Proteome of Neorhodopirellula sp. strain 913 cells grown on mannose [1-465 of 931]

Neorhodopirellula sp. strain 913 is a marine planctomycete isolated from bacteria living on the brown alga Fucus spiralis, able to grow on several fucoidans. Here its cells were grown with mannose as the sole carbon source, a baseline for comparison with algal polysaccharides, and washed cell pellets were analysed by label-free mass spectrometry.

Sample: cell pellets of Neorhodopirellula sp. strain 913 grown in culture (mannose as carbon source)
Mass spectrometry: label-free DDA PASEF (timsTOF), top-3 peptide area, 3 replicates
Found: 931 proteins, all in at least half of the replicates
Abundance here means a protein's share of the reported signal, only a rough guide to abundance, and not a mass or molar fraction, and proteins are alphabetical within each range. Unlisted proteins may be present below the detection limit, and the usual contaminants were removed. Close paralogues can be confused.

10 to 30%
PPICCKHO_02033 (hypothetical protein)

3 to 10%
PPICCKHO_02384 (hypothetical protein)
PPICCKHO_05081 (hypothetical protein)
PPICCKHO_05423 (hypothetical protein)

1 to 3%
PPICCKHO_00490 (60 kDa chaperonin 1)
PPICCKHO_01444 (Chaperone protein DnaK)
PPICCKHO_02048 (hypothetical protein)
PPICCKHO_02375 (Glyceraldehyde-3-phosphate dehydrogenase A)
PPICCKHO_02823 (hypothetical protein)
PPICCKHO_05080 (Multidrug resistance protein MexA)
PPICCKHO_05400 (50S ribosomal protein L5)
PPICCKHO_05413 (30S ribosomal protein S10)

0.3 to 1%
PPICCKHO_00065 (hypothetical protein)
PPICCKHO_00109 (Glucose-1-phosphate adenylyltransferase)
PPICCKHO_00152 (60 kDa chaperonin)
PPICCKHO_00154 (60 kDa chaperonin)
PPICCKHO_00239 (50S ribosomal protein L17)
PPICCKHO_00291 (30S ribosomal protein S4)
PPICCKHO_00464 (50S ribosomal protein L13)
PPICCKHO_00509 (Succinate--CoA ligase)
PPICCKHO_01336 (hypothetical protein)
PPICCKHO_01476 (hypothetical protein)
PPICCKHO_01614 (30S ribosomal protein S2)
PPICCKHO_01617 (hypothetical protein)
PPICCKHO_01638 (hypothetical protein)
PPICCKHO_01643 (hypothetical protein)
PPICCKHO_01659 (Citrate synthase 1)
PPICCKHO_01724 (50S ribosomal protein L20)
PPICCKHO_02577 (hypothetical protein)
PPICCKHO_02745 (hypothetical protein)
PPICCKHO_03031 (ATP synthase subunit beta)
PPICCKHO_03177 (Polyribonucleotide nucleotidyltransferase)
PPICCKHO_03714 (Acetolactate synthase small subunit)
PPICCKHO_03904 (Dihydrolipoyllysine-residue acetyltransferase component of pyruvate dehydrogenase complex)
PPICCKHO_04320 (N-acetylgalactosamine-6-O-sulfatase)
PPICCKHO_04515 (hypothetical protein)
PPICCKHO_04540 (hypothetical protein)
PPICCKHO_04663 (hypothetical protein)
PPICCKHO_04668 (hypothetical protein)
PPICCKHO_04680 (hypothetical protein)
PPICCKHO_04723 (hypothetical protein)
PPICCKHO_04820 (Integration host factor subunit alpha)
PPICCKHO_04992 (Response regulator protein VraR)
PPICCKHO_05226 (30S ribosomal protein S7)
PPICCKHO_05396 (30S ribosomal protein S5)
PPICCKHO_05409 (50S ribosomal protein L2)
PPICCKHO_05430 (Elongation factor Tu-B)
PPICCKHO_05456 (hypothetical protein)
PPICCKHO_05521 (hypothetical protein)
PPICCKHO_05608 (hypothetical protein)

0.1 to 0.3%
PPICCKHO_00030 (hypothetical protein)
PPICCKHO_00223 (Pyruvate carboxylase)
PPICCKHO_00240 (DNA-directed RNA polymerase subunit alpha)
PPICCKHO_00242 (30S ribosomal protein S13)
PPICCKHO_00245 (3-oxoacyl-[acyl-carrier-protein] reductase)
PPICCKHO_00248 (Response regulator protein TmoT)
PPICCKHO_00293 (hypothetical protein)
PPICCKHO_00295 (hypothetical protein)
PPICCKHO_00362 (ATP-dependent Clp protease proteolytic subunit)
PPICCKHO_00363 (ATP-dependent Clp protease proteolytic subunit)
PPICCKHO_00476 (Enoyl-[acyl-carrier-protein] reductase)
PPICCKHO_00543 (Pyruvate kinase)
PPICCKHO_00606 (Type 3 secretion system secretin)
PPICCKHO_00616 (50S ribosomal protein L9)
PPICCKHO_00732 (hypothetical protein)
PPICCKHO_00933 (Phosphoglycerate kinase)
PPICCKHO_01047 (Aconitate hydratase A)
PPICCKHO_01148 (50S ribosomal protein L1)
PPICCKHO_01276 (Na(+)-translocating NADH-quinone reductase subunit C)
PPICCKHO_01279 (Na(+)-translocating NADH-quinone reductase subunit F)
PPICCKHO_01331 (Type II secretion system protein E)
PPICCKHO_01332 (Twitching mobility protein)
PPICCKHO_01360 (Cytochrome c oxidase subunit 2)
PPICCKHO_01364 (hypothetical protein)
PPICCKHO_01385 (hypothetical protein)
PPICCKHO_01386 (hypothetical protein)
PPICCKHO_01439 (hypothetical protein)
PPICCKHO_01442 (hypothetical protein)
PPICCKHO_01465 (ATP phosphoribosyltransferase)
PPICCKHO_01625 (Nucleoside diphosphate kinase)
PPICCKHO_01628 (Cysteine--tRNA ligase)
PPICCKHO_01630 (2-oxoglutarate oxidoreductase subunit KorA)
PPICCKHO_01686 (hypothetical protein)
PPICCKHO_01919 (Multidrug resistance protein MdtA)
PPICCKHO_01924 (50S ribosomal protein L19)
PPICCKHO_01926 (hypothetical protein)
PPICCKHO_01955 (hypothetical protein)
PPICCKHO_02024 (hypothetical protein)
PPICCKHO_02058 (hypothetical protein)
PPICCKHO_02510 (O-acetyl-L-homoserine sulfhydrylase)
PPICCKHO_02513 (hypothetical protein)
PPICCKHO_02967 (Malate dehydrogenase)
PPICCKHO_02981 (hypothetical protein)
PPICCKHO_03027 (ATP synthase subunit b)
PPICCKHO_03029 (ATP synthase subunit alpha)
PPICCKHO_03178 (30S ribosomal protein S15)
PPICCKHO_03202 (hypothetical protein)
PPICCKHO_03336 (hypothetical protein)
PPICCKHO_03369 (Vitamin B12 import ATP-binding protein BtuD)
PPICCKHO_03412 (hypothetical protein)
PPICCKHO_03413 (Protein translocase subunit SecD)
PPICCKHO_03424 (Dihydrolipoyllysine-residue succinyltransferase component of 2-oxoglutarate dehydrogenase complex)
PPICCKHO_03445 (hypothetical protein)
PPICCKHO_03465 (Alkyl hydroperoxide reductase C)
PPICCKHO_03470 (Inositol 2-dehydrogenase/D-chiro-inositol 3-dehydrogenase)
PPICCKHO_03628 (6-phosphogluconate dehydrogenase NADP(+)-dependent decarboxylating)
PPICCKHO_03631 (Phosphoserine aminotransferase)
PPICCKHO_03632 (D-3-phosphoglycerate dehydrogenase)
PPICCKHO_03666 (Inosine-5'-monophosphate dehydrogenase)
PPICCKHO_03803 (Protein translocase subunit SecA)
PPICCKHO_03921 (hypothetical protein)
PPICCKHO_03929 (Negative regulator of genetic competence ClpC/MecB)
PPICCKHO_03966 (Phenylacetaldehyde dehydrogenase)
PPICCKHO_04078 (hypothetical protein)
PPICCKHO_04082 (Glucokinase)
PPICCKHO_04090 (hypothetical protein)
PPICCKHO_04306 (hypothetical protein)
PPICCKHO_04327 (hypothetical protein)
PPICCKHO_04447 (hypothetical protein)
PPICCKHO_04522 (Sec-independent protein translocase protein TatA)
PPICCKHO_04647 (hypothetical protein)
PPICCKHO_04751 (Pyruvate phosphate dikinase)
PPICCKHO_04952 (hypothetical protein)
PPICCKHO_04998 (Serine hydroxymethyltransferase)
PPICCKHO_05072 (Cytochrome c biogenesis protein CcsA)
PPICCKHO_05137 (Ornithine carbamoyltransferase)
PPICCKHO_05225 (30S ribosomal protein S12)
PPICCKHO_05258 (Maltodextrin phosphorylase)
PPICCKHO_05268 (hypothetical protein)
PPICCKHO_05368 (hypothetical protein)
PPICCKHO_05387 (Fluoroquinolones export ATP-binding protein)
PPICCKHO_05395 (50S ribosomal protein L15)
PPICCKHO_05398 (50S ribosomal protein L6)
PPICCKHO_05399 (30S ribosomal protein S8)
PPICCKHO_05402 (50S ribosomal protein L14)
PPICCKHO_05405 (50S ribosomal protein L16)
PPICCKHO_05406 (30S ribosomal protein S3)
PPICCKHO_05407 (50S ribosomal protein L22)
PPICCKHO_05408 (30S ribosomal protein S19)
PPICCKHO_05412 (50S ribosomal protein L3)
PPICCKHO_05519 (hypothetical protein)
PPICCKHO_05548 (Magnesium transporter MgtE)
PPICCKHO_05729 (hypothetical protein)
PPICCKHO_05931 (hypothetical protein)
PPICCKHO_05942 (Enolase)
PPICCKHO_06008 (Sodium/glucose cotransporter)

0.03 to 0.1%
PPICCKHO_00148 (hypothetical protein)
PPICCKHO_00153 (10 kDa chaperonin)
PPICCKHO_00168 (2-alkyl-3-oxoalkanoate reductase)
PPICCKHO_00186 (Valine--tRNA ligase)
PPICCKHO_00197 (hypothetical protein)
PPICCKHO_00212 (hypothetical protein)
PPICCKHO_00221 (Glutamine--fructose-6-phosphate aminotransferase [isomerizing])
PPICCKHO_00241 (30S ribosomal protein S11)
PPICCKHO_00246 (Acyl carrier protein)
PPICCKHO_00292 (Dihydrolipoyl dehydrogenase)
PPICCKHO_00299 (Twitching mobility protein)
PPICCKHO_00314 (Cytochrome c nitrite reductase subunit NrfA)
PPICCKHO_00360 (hypothetical protein)
PPICCKHO_00456 (Cis-3-alkyl-4-alkyloxetan-2-one decarboxylase)
PPICCKHO_00461 (hypothetical protein)
PPICCKHO_00537 (hypothetical protein)
PPICCKHO_00539 (Pyridinium-3 5-bisthiocarboxylic acid mononucleotide nickel insertion protein)
PPICCKHO_00613 (hypothetical protein)
PPICCKHO_00618 (hypothetical protein)
PPICCKHO_00622 (Isocitrate dehydrogenase)
PPICCKHO_00627 (hypothetical protein)
PPICCKHO_00685 (hypothetical protein)
PPICCKHO_00697 (hypothetical protein)
PPICCKHO_00702 (Ammonia channel)
PPICCKHO_00720 (Adenylosuccinate synthetase)
PPICCKHO_00721 (Transketolase)
PPICCKHO_00925 (3-isopropylmalate dehydrogenase)
PPICCKHO_00941 (L-threonine 3-dehydrogenase)
PPICCKHO_00943 (Vegetative protein 296)
PPICCKHO_01021 (hypothetical protein)
PPICCKHO_01039 (Outer membrane protein assembly factor BamB)
PPICCKHO_01043 (Tol-Pal system protein TolQ)
PPICCKHO_01057 (hypothetical protein)
PPICCKHO_01084 (hypothetical protein)
PPICCKHO_01120 (hypothetical protein)
PPICCKHO_01150 (50S ribosomal protein L7/L12)
PPICCKHO_01166 (hypothetical protein)
PPICCKHO_01275 (Na(+)-translocating NADH-quinone reductase subunit B)
PPICCKHO_01284 (hypothetical protein)
PPICCKHO_01335 (Putative type II secretion system protein F)
PPICCKHO_01339 (hypothetical protein)
PPICCKHO_01340 (hypothetical protein)
PPICCKHO_01366 (hypothetical protein)
PPICCKHO_01377 (Acetyl-coenzyme A carboxylase carboxyl transferase subunit beta)
PPICCKHO_01459 (Transcription termination factor Rho)
PPICCKHO_01544 (Histidine--tRNA ligase)
PPICCKHO_01565 (Adenine phosphoribosyltransferase)
PPICCKHO_01588 (hypothetical protein)
PPICCKHO_01589 (Glucosyl-3-phosphoglycerate synthase)
PPICCKHO_01594 (Vitamin B12-dependent ribonucleotide reductase)
PPICCKHO_01615 (Elongation factor Ts)
PPICCKHO_01631 (2-oxoglutarate oxidoreductase subunit KorB)
PPICCKHO_01646 (50S ribosomal protein L21)
PPICCKHO_01678 (hypothetical protein)
PPICCKHO_01908 (hypothetical protein)
PPICCKHO_01917 (hypothetical protein)
PPICCKHO_01918 (Multidrug resistance protein MdtC)
PPICCKHO_01944 (hypothetical protein)
PPICCKHO_01948 (hypothetical protein)
PPICCKHO_02023 (hypothetical protein)
PPICCKHO_02052 (hypothetical protein)
PPICCKHO_02063 (Exopolyphosphatase)
PPICCKHO_02095 (Inosose dehydratase)
PPICCKHO_02134 (hypothetical protein)
PPICCKHO_02224 (hypothetical protein)
PPICCKHO_02227 (hypothetical protein)
PPICCKHO_02234 (hypothetical protein)
PPICCKHO_02387 (hypothetical protein)
PPICCKHO_02410 (hypothetical protein)
PPICCKHO_02438 (hypothetical protein)
PPICCKHO_02512 (Tail-specific protease)
PPICCKHO_02533 (hypothetical protein)
PPICCKHO_02559 (Transaldolase)
PPICCKHO_02627 (hypothetical protein)
PPICCKHO_02892 (hypothetical protein)
PPICCKHO_02951 (PPi-type phosphoenolpyruvate carboxykinase)
PPICCKHO_03025 (ATP synthase subunit a)
PPICCKHO_03041 (Sorbitol dehydrogenase)
PPICCKHO_03050 (Polyribonucleotide nucleotidyltransferase)
PPICCKHO_03054 (hypothetical protein)
PPICCKHO_03188 (Carbamoyl-phosphate synthase large chain)
PPICCKHO_03283 (hypothetical protein)
PPICCKHO_03285 (hypothetical protein)
PPICCKHO_03304 (L-seryl-tRNA(Sec) selenium transferase)
PPICCKHO_03318 (Type II secretion system protein E)
PPICCKHO_03324 (hypothetical protein)
PPICCKHO_03376 (hypothetical protein)
PPICCKHO_03511 (Glucose-6-phosphate 1-dehydrogenase 2)
PPICCKHO_03517 (Fructose-bisphosphate aldolase class 2)
PPICCKHO_03626 (hypothetical protein)
PPICCKHO_03649 (Triosephosphate isomerase)
PPICCKHO_03672 (hypothetical protein)
PPICCKHO_03715 (Ketol-acid reductoisomerase (NAD(+)))
PPICCKHO_03756 (hypothetical protein)
PPICCKHO_03796 (hypothetical protein)
PPICCKHO_03812 (Glutathione synthetase)
PPICCKHO_03817 (Pyrophosphate--fructose 6-phosphate 1-phosphotransferase)
PPICCKHO_03818 (hypothetical protein)
PPICCKHO_03834 (Type 3 secretion system secretin)
PPICCKHO_03871 (hypothetical protein)
PPICCKHO_03872 (hypothetical protein)
PPICCKHO_03886 (hypothetical protein)
PPICCKHO_03894 (UDP-glucose 6-dehydrogenase TuaD)
PPICCKHO_03903 (Pyruvate dehydrogenase E1 component)
PPICCKHO_03920 (hypothetical protein)
PPICCKHO_03957 (Catalase-peroxidase)
PPICCKHO_03968 ((S)-mandelate dehydrogenase)
PPICCKHO_04077 (hypothetical protein)
PPICCKHO_04080 (hypothetical protein)
PPICCKHO_04144 (Translation initiation factor IF-2)
PPICCKHO_04314 (hypothetical protein)
PPICCKHO_04487 (Inositol 2-dehydrogenase/D-chiro-inositol 3-dehydrogenase)
PPICCKHO_04511 (50S ribosomal protein L27)
PPICCKHO_04648 (hypothetical protein)
PPICCKHO_04666 (Chaperone protein HscA)
PPICCKHO_04669 (Methionine--tRNA ligase)
PPICCKHO_04673 (hypothetical protein)
PPICCKHO_04693 (hypothetical protein)
PPICCKHO_04715 (Uridylate kinase)
PPICCKHO_04721 (Tol-Pal system protein TolQ)
PPICCKHO_04726 (hypothetical protein)
PPICCKHO_04753 (DNA-directed RNA polymerase subunit alpha)
PPICCKHO_04762 (hypothetical protein)
PPICCKHO_04804 (30S ribosomal protein S1)
PPICCKHO_04881 (Elongation factor G)
PPICCKHO_04887 (Shikimate dehydrogenase (NADP(+)))
PPICCKHO_04894 (hypothetical protein)
PPICCKHO_04895 (Phosphoenolpyruvate carboxylase)
PPICCKHO_04978 (hypothetical protein)
PPICCKHO_04985 (Ribitol 2-dehydrogenase)
PPICCKHO_05004 (hypothetical protein)
PPICCKHO_05034 (UDP-N-acetylenolpyruvoylglucosamine reductase)
PPICCKHO_05047 (Inositol 2-dehydrogenase/D-chiro-inositol 3-dehydrogenase)
PPICCKHO_05050 (Lipoprotein-releasing system ATP-binding protein LolD)
PPICCKHO_05096 (Protein SphX)
PPICCKHO_05150 (Tryptophan synthase alpha chain)
PPICCKHO_05165 (hypothetical protein)
PPICCKHO_05175 (Adenosylhomocysteinase)
PPICCKHO_05224 (4-hydroxy-tetrahydrodipicolinate synthase)
PPICCKHO_05242 (Phosphoglucomutase)
PPICCKHO_05264 (Ferredoxin-dependent glutamate synthase 1)
PPICCKHO_05292 (30S ribosomal protein S20)
PPICCKHO_05295 (Peptidyl-prolyl cis-trans isomerase A)
PPICCKHO_05313 (hypothetical protein)
PPICCKHO_05360 (Branched-chain-amino-acid aminotransferase)
PPICCKHO_05370 (hypothetical protein)
PPICCKHO_05388 (hypothetical protein)
PPICCKHO_05394 (Protein translocase subunit SecY)
PPICCKHO_05401 (50S ribosomal protein L24)
PPICCKHO_05410 (50S ribosomal protein L23)
PPICCKHO_05411 (50S ribosomal protein L4)
PPICCKHO_05426 (50S ribosomal protein L11)
PPICCKHO_05440 (GTP-binding protein TypA/BipA)
PPICCKHO_05446 (DNA-directed RNA polymerase subunit beta)
PPICCKHO_05447 (DNA-directed RNA polymerase subunit beta')
PPICCKHO_05485 (Serine/threonine-protein kinase StkP)
PPICCKHO_05518 (hypothetical protein)
PPICCKHO_05520 (hypothetical protein)
PPICCKHO_05553 (Ethanolamine utilization protein EutM)
PPICCKHO_05562 (L-lactate dehydrogenase)
PPICCKHO_05592 (hypothetical protein)
PPICCKHO_05600 (hypothetical protein)
PPICCKHO_05607 (hypothetical protein)
PPICCKHO_05618 (hypothetical protein)
PPICCKHO_05631 (hypothetical protein)
PPICCKHO_05634 (hypothetical protein)
PPICCKHO_05642 (Superoxide dismutase)
PPICCKHO_05670 (hypothetical protein)
PPICCKHO_05694 (hypothetical protein)
PPICCKHO_05718 (hypothetical protein)
PPICCKHO_05731 (hypothetical protein)
PPICCKHO_05757 (hypothetical protein)
PPICCKHO_05765 (5-dehydro-2-deoxygluconokinase)
PPICCKHO_05772 (Glutamine synthetase)
PPICCKHO_05775 (Glucose-6-phosphate isomerase)
PPICCKHO_05807 (50S ribosomal protein L36 2)
PPICCKHO_05818 (NAD(P) transhydrogenase subunit beta)
PPICCKHO_05881 (hypothetical protein)
PPICCKHO_05912 (hypothetical protein)
PPICCKHO_05914 (hypothetical protein)
PPICCKHO_05960 (hypothetical protein)
PPICCKHO_05989 (NAD-dependent malic enzyme)
PPICCKHO_06009 (Adenylosuccinate lyase)
PPICCKHO_06086 (hypothetical protein)

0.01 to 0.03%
PPICCKHO_00051 (ECF RNA polymerase sigma-E factor)
PPICCKHO_00079 (hypothetical protein)
PPICCKHO_00091 (hypothetical protein)
PPICCKHO_00096 (Threonine--tRNA ligase)
PPICCKHO_00142 (hypothetical protein)
PPICCKHO_00187 ((R)-citramalate synthase)
PPICCKHO_00211 (Glutamate 5-kinase)
PPICCKHO_00249 (Argininosuccinate lyase)
PPICCKHO_00316 (hypothetical protein)
PPICCKHO_00367 (Lysine--tRNA ligase)
PPICCKHO_00375 (Polyribonucleotide nucleotidyltransferase)
PPICCKHO_00496 (Protein RecA)
PPICCKHO_00510 (Succinate--CoA ligase)
PPICCKHO_00515 (hypothetical protein)
PPICCKHO_00528 (2-oxoglutarate dehydrogenase E1 component)
PPICCKHO_00530 (hypothetical protein)
PPICCKHO_00566 (hypothetical protein)
PPICCKHO_00587 (8-amino-7-oxononanoate synthase)
PPICCKHO_00598 (hypothetical protein)
PPICCKHO_00623 (hypothetical protein)
PPICCKHO_00755 (hypothetical protein)
PPICCKHO_00778 (hypothetical protein)
PPICCKHO_00955 (Dihydroorotate dehydrogenase B (NAD(+)) catalytic subunit)
PPICCKHO_01004 (hypothetical protein)
PPICCKHO_01105 (Multidrug resistance protein MdtA)
PPICCKHO_01115 (Adenylate kinase)
PPICCKHO_01121 (hypothetical protein)
PPICCKHO_01143 (hypothetical protein)
PPICCKHO_01208 (Glycine dehydrogenase (decarboxylating))
PPICCKHO_01323 (Type 3 secretion system secretin)
PPICCKHO_01333 (Type II secretion system protein E)
PPICCKHO_01341 (hypothetical protein)
PPICCKHO_01347 (Fumarate reductase flavoprotein subunit)
PPICCKHO_01348 (hypothetical protein)
PPICCKHO_01359 (Cytochrome c oxidase subunit 1)
PPICCKHO_01367 (Menaquinone reductase multiheme cytochrome c subunit)
PPICCKHO_01376 (Serine/threonine-protein kinase PknB)
PPICCKHO_01378 (Acetolactate synthase isozyme 2 large subunit)
PPICCKHO_01406 (Aldo-keto reductase YhdN)
PPICCKHO_01438 (hypothetical protein)
PPICCKHO_01569 (Acetyl-coenzyme A synthetase)
PPICCKHO_01599 (hypothetical protein)
PPICCKHO_01636 (hypothetical protein)
PPICCKHO_01648 (Orotate phosphoribosyltransferase)
PPICCKHO_01694 (hypothetical protein)
PPICCKHO_01698 (UDP-glucose 4-epimerase)
PPICCKHO_01712 (hypothetical protein)
PPICCKHO_01726 (Phenylalanine--tRNA ligase beta subunit)
PPICCKHO_01781 (L-fucose-proton symporter)
PPICCKHO_01836 (hypothetical protein)
PPICCKHO_01911 (Nucleoside permease NupG)
PPICCKHO_02008 (Efflux pump periplasmic linker BepF)
PPICCKHO_02364 (hypothetical protein)
PPICCKHO_02468 (hypothetical protein)
PPICCKHO_02470 (Thioredoxin 1)
PPICCKHO_02542 (hypothetical protein)
PPICCKHO_02572 (D-inositol-3-phosphate glycosyltransferase)
PPICCKHO_02779 (hypothetical protein)
PPICCKHO_02822 (Circadian clock protein kinase KaiC)
PPICCKHO_02993 (hypothetical protein)
PPICCKHO_03030 (ATP synthase gamma chain)
PPICCKHO_03071 (hypothetical protein)
PPICCKHO_03181 (Serine/threonine-protein kinase PknD)
PPICCKHO_03286 (hypothetical protein)
PPICCKHO_03363 (hypothetical protein)
PPICCKHO_03370 (hypothetical protein)
PPICCKHO_03384 (hypothetical protein)
PPICCKHO_03556 (Purine nucleoside phosphorylase 1)
PPICCKHO_03602 (Polyol:NADP oxidoreductase)
PPICCKHO_03617 (ATP-dependent zinc metalloprotease FtsH)
PPICCKHO_03637
PPICCKHO_03709 (Aspartate--tRNA ligase)
PPICCKHO_03735 (hypothetical protein)
PPICCKHO_03777 (hypothetical protein)
PPICCKHO_03784 (hypothetical protein)
PPICCKHO_03811 (hypothetical protein)
PPICCKHO_03825 (hypothetical protein)
PPICCKHO_03835 (hypothetical protein)
PPICCKHO_03841 (Hypoxanthine-guanine phosphoribosyltransferase)
PPICCKHO_03873 (hypothetical protein)
PPICCKHO_03909 (Glutamate--tRNA ligase)
PPICCKHO_03913 (hypothetical protein)
PPICCKHO_03963 (L-fucose isomerase)
PPICCKHO_04317 (hypothetical protein)
PPICCKHO_04396 (hypothetical protein)
PPICCKHO_04521 (Sec-independent protein translocase protein TatB)
PPICCKHO_04638 (hypothetical protein)
PPICCKHO_04691 (hypothetical protein)
PPICCKHO_04755 (hypothetical protein)
PPICCKHO_04756 (Ribonuclease E)
PPICCKHO_04846 (hypothetical protein)
PPICCKHO_04851 (D-threo-aldose 1-dehydrogenase)
PPICCKHO_04858 (Nitrogen regulatory protein P-II)
PPICCKHO_04888 (hypothetical protein)
PPICCKHO_04989 (Trigger factor)
PPICCKHO_05038 (hypothetical protein)
PPICCKHO_05066 (Uridylate kinase)
PPICCKHO_05108 (Amidophosphoribosyltransferase)
PPICCKHO_05111 (hypothetical protein)
PPICCKHO_05115 (hypothetical protein)
PPICCKHO_05142 (hypothetical protein)
PPICCKHO_05163 (Chromosome partition protein Smc)
PPICCKHO_05185 (Holliday junction ATP-dependent DNA helicase RuvA)
PPICCKHO_05269 (hypothetical protein)
PPICCKHO_05271 (DNA gyrase subunit B)
PPICCKHO_05287 (hypothetical protein)
PPICCKHO_05290 (Tyrosine--tRNA ligase)
PPICCKHO_05349 (hypothetical protein)
PPICCKHO_05350 (Diadenylate cyclase)
PPICCKHO_05361 (LexA repressor)
PPICCKHO_05366 (Aspartate carbamoyltransferase)
PPICCKHO_05389 (hypothetical protein)
PPICCKHO_05397 (50S ribosomal protein L18)
PPICCKHO_05424 (Undecaprenyl-phosphate 4-deoxy-4-formamido-L-arabinose transferase)
PPICCKHO_05436 (Sulfate adenylyltransferase subunit 2)
PPICCKHO_05454 (hypothetical protein)
PPICCKHO_05475 (Argininosuccinate synthase)
PPICCKHO_05497 (hypothetical protein)
PPICCKHO_05545 (Energy-dependent translational throttle protein EttA)
PPICCKHO_05554 (Ethanolamine utilization protein EutM)
PPICCKHO_05561 (Methylthioribulose-1-phosphate dehydratase)
PPICCKHO_05578 (Trk system potassium uptake protein TrkA)
PPICCKHO_05596 (Phosphoheptose isomerase)
PPICCKHO_05612 (hypothetical protein)
PPICCKHO_05616 (Outer membrane protein assembly factor BamB)
PPICCKHO_05717 (hypothetical protein)
PPICCKHO_05764 (putative oxidoreductase UxuB)
PPICCKHO_05783 (hypothetical protein)
PPICCKHO_05861 (hypothetical protein)
PPICCKHO_05894 (Alanine--tRNA ligase)
PPICCKHO_05909 (Protein YghO)
PPICCKHO_05944 (Ribosomal RNA small subunit methyltransferase A)
PPICCKHO_05996 (Polyphosphate kinase)
PPICCKHO_06029 (hypothetical protein)
PPICCKHO_06038 (hypothetical protein)

Glyceraldehyde-3-phosphate dehydrogenase, the chaperonin GroEL, the chaperone DnaK, elongation factor Tu, citrate synthase and many ribosomal proteins rank high, as expected for actively growing cells. A sulfatase is already detectable on mannose, and many of the most abundant proteins are unannotated.